# Rrp9 (U3 small nucleolar RNA-interacting protein 2), Cricetulus griseus [G3H897]

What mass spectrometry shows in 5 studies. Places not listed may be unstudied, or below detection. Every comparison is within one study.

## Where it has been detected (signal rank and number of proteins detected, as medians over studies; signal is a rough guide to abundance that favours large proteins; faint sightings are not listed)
CHO-K1GS cells — rank 750 of 4700 (1 study)
CHO-K1 cells — rank 880 of 3700 (4 studies, 440 to 1100)
V79 cells — rank 1300 of 2200 (1 study)

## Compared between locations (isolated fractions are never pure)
small extracellular vesicles vs soluble host cell protein, late death phase, in Cricetulus griseus CHO-K1 cells: quantified only in HCP late death (n=2)